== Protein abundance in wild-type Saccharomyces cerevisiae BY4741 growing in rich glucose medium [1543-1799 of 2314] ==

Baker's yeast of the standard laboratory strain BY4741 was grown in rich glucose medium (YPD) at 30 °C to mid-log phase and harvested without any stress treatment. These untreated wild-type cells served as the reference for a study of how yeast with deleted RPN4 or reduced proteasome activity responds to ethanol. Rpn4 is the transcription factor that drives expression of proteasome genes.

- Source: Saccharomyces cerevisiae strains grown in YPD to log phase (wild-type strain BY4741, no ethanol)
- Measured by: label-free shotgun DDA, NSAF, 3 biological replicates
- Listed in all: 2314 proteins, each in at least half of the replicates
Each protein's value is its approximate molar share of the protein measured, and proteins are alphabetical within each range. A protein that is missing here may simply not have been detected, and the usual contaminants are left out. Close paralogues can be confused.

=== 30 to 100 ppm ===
- ABZ2 [Q03266]
- ACF4 [P47129]
- AGE2 [P40529]
- AGX1 [P43567]
- AIM17 [P23180]
- AIM36 [Q03798]
- AIR1 [P40507]
- ALG13 [P53178]
- ALT1 [P52893]
- APA2 [P22108]
- APE4 [P38821]
- APT2 [P36973]
- ARA2 [Q04212]
- ARO9 [P38840]
- ARP7 [Q12406]
- ATF2 [P53296]
- ATG3 [P40344]
- ATP11 [P32453]
- BCD1 [P38772]
- BMS1 [Q08965]
- BUD23 [P25627]
- BUD27 [P43573]
- BUR6 [P40096]
- CAB2 [P40506]
- CBP3 [P21560]
- CDC123 [Q05791]
- CDC34 [P14682]
- CEG1 [Q01159]
- CFD1 [P40558]
- CHA1 [P25379]
- CKI1 [P20485]
- COG1 [P53079]
- COG8 [Q04632]
- CPA1 [P07258]
- CSL4 [P53859]
- CWC15 [Q03772]
- DCP1 [Q12517]
- DCP2 [P53550]
- DFM1 [Q12743]
- DGK1 [Q12382]
- DID4 [P36108]
- DLD1 [P32891]
- DPL1 [Q05567]
- DUS1 [P53759]
- EHT1 [P38295]
- ELO2 [P25358]
- EMC1 [P25574]
- EMC2 [P47133]
- EMC4 [P53073]
- ENP2 [P48234]
- ENT5 [Q03769]
- ERG3 [P32353]
- ERP2 [P39704]
- ERP3 [Q12403]
- ESC1 [Q03661]
- FAR8 [Q05040]
- FCP1 [Q03254]
- FDC1 [Q03034]
- FIS1 [P40515]
- GAD1 [Q04792]
- GCD7 [P32502]
- GDH2 [P33327]
- GNP1 [P48813]
- GRX6 [Q12438]
- GTT3 [P39996]
- GYP5 [Q12344]
- HAP2 [P06774]
- HBS1 [P32769]
- HBT1 [Q07653]
- HFD1 [Q04458]
- HIF1 [Q12373]
- HPM1 [P40481]
- HRB1 [P38922]
- HRK1 [Q08732]
- HXT4 [P32467]
- IES2 [P40154]
- IMG1 [P25626]
- INO1 [P11986]
- ISN1 [Q99312]
- IST1 [P53843]
- IST2 [P38250]
- ISU2 [Q12056]
- ISW1 [P38144]
- IVY1 [Q04934]
- KAP95 [Q06142]
- KGD1 [P20967]
- KIN3 [P22209]
- KRE9 [P39005]
- KTR3 [P38130]
- KTR4 [P38131]
- KTR6 [P54070]
- LIP5 [P32875]
- MCM3 [P24279]
- MDN1 [Q12019]
- MET10 [P39692]
- MET3 [P08536]
- MNN10 [P50108]
- MNN5 [P46982]
- MOT2 [P34909]
- MRP1 [P10662]
- MRPL11 [P36521]
- MRPL22 [P53881]
- MRPL25 [P23369]
- MRPL32 [P25348]
- MRPS28 [P21771]
- MSC7 [P38694]
- MTR2 [P34232]
- MTR3 [P48240]
- MVP1 [P40959]
- NAB3 [P38996]
- NDE1 [P40215]
- NFS1 [P25374]
- NIP7 [Q08962]
- NMA1 [Q06178]
- NMA111 [P53920]
- NNT1 [Q05874]
- NOB1 [Q08444]
- NOC2 [P39744]
- NOC3 [Q07896]
- NOP14 [Q99207]
- NRD1 [P53617]
- NUP49 [Q02199]
- NUP57 [P48837]
- OXP1 [P28273]
- PAR32 [Q12515]
- PAT1 [P25644]
- PCK1 [P10963]
- PCL6 [P40038]
- PCS60 [P38137]
- PCT1 [P13259]
- PEX30 [Q06169]
- PIM1 [P36775]
- PIS1 [P06197]
- PMU1 [P36069]
- PPT1 [P53043]
- PRM15 [Q03262]
- PSR1 [Q07800]
- PTC1 [P35182]
- PYK2 [P52489]
- RAM2 [P29703]
- RBD2 [Q12270]
- RCF2 [P53721]
- REH1 [Q06709]
- REP1 [P03871]
- RFC2 [P40348]
- RIB1 [P38066]
- RIO2 [P40160]
- RNY1 [Q02933]
- RPB2 [P08518]
- RPC25 [P35718]
- RPC34 [P32910]
- RPC53 [P25441]
- RRP12 [Q12754]
- RRP17 [Q04031]
- RRP36 [Q12481]
- RRT2 [P38332]
- RSA4 [P25382]
- RSC58 [Q07979]
- RSC6 [P25632]
- RSM25 [P40496]
- RTF1 [P53064]
- RTS1 [P38903]
- RTT106 [P40161]
- RUD3 [Q12234]
- SCM4 [P32564]
- SCO2 [P38072]
- SDA1 [P53313]
- SDS24 [P38314]
- SEC22 [P22214]
- SEC66 [P33754]
- SEC7 [P11075]
- SFB3 [P38810]
- SFT2 [P38166]
- SGT1 [Q08446]
- SHE3 [P38272]
- SHG1 [P38337]
- SHQ1 [P40486]
- SIA1 [Q12212]
- SIM1 [P40472]
- SIN3 [P22579]
- SKI2 [P35207]
- SKI8 [Q02793]
- SLC1 [P33333]
- SLK19 [Q08581]
- SMM1 [P53720]
- SNX4 [P47057]
- SOF1 [P33750]
- SPE2 [P21182]
- SPT5 [P27692]
- SRP102 [P36057]
- SRP40 [P32583]
- SSN8 [P47821]
- SSQ1 [Q05931]
- STE2 [D6VTK4]
- STE20 [Q03497]
- STE23 [Q06010]
- STE24 [P47154]
- STT3 [P39007]
- SUA7 [P29055]
- SUN4 [P53616]
- SUR7 [P54003]
- SWA2 [Q06677]
- SWD2 [P36104]
- SWI3 [P32591]
- SYN8 [P31377]
- TAF12 [Q03761]
- TAF6 [P53040]
- TBF1 [Q02457]
- TCB1 [Q12466]
- TCD2 [P36101]
- TED1 [P40533]
- TFC7 [Q12415]
- TFG2 [P41896]
- THI80 [P35202]
- TIM54 [P47045]
- TLG2 [Q08144]
- TOP2 [P06786]
- TRM1 [P15565]
- TRM10 [Q12400]
- TRM9 [P49957]
- TRS33 [Q99394]
- TSR1 [Q07381]
- TVP18 [Q04767]
- TYW3 [P53177]
- UBP3 [Q01477]
- UBX7 [P38349]
- UFD2 [P54860]
- UGA2 [P38067]
- USO1 [P25386]
- UTH1 [P36135]
- UTP30 [P36144]
- UTP4 [Q06679]
- UTP6 [Q02354]
- UTP7 [P40055]
- VBA4 [Q04602]
- VPS9 [P54787]
- VRP1 [P37370]
- VTA1 [Q06263]
- XKS1 [P42826]
- YBT1 [P32386]
- YDR262W [Q12331]
- YER010C [P40011]
- YER079W [P40052]
- YGL041W-A [P0C5N3]
- YGR111W [P53265]
- YGR127W [P53275]
- YHR122W [P38829]
- YKR018C [P36114]
- YKR070W [P36151]
- YMC1 [P32331]
- YME2 [P32843]
- YNL115C [P53925]
- YOL098C [Q12496]
- YPQ1 [Q12010]
- YTM1 [Q12024]
- ZNG1 [P53729]
- ZRT3 [P34240]